Title: Macaca fascicularis RAB18 (Ras-related protein Rab-18)

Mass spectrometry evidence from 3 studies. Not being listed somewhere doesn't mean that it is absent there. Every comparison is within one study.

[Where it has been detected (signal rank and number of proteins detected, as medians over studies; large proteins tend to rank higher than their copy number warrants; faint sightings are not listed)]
* spinal cord — #630 of 5200 (1 study)
* liver — #780 of 4300 (1 study)
* cerebral cortex — #1300 of 5300 (1 study)

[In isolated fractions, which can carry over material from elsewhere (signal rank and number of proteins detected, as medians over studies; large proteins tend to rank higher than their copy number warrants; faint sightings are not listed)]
* cerebral cortex, synaptosomes — #770 of 7900 (1 study)